## Candida albicans N-acetyltransferase domain-containing protein (orf19.8858)

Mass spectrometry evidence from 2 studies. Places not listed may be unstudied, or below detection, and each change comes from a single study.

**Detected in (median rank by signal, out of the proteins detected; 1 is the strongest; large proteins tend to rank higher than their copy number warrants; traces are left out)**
cultured cells	rank 1600 of 3300 (1 study)
bone marrow-derived macrophages (Mus musculus with Candida albicans)	rank 6100 of 9300 (1 study)

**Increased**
YNB-NAG vs YNB minimal medium — Candida albicans SC5314 cells — 2× (n=4)
Spider medium vs YNB minimal medium — Candida albicans SC5314 cells — 2.2× (n=4)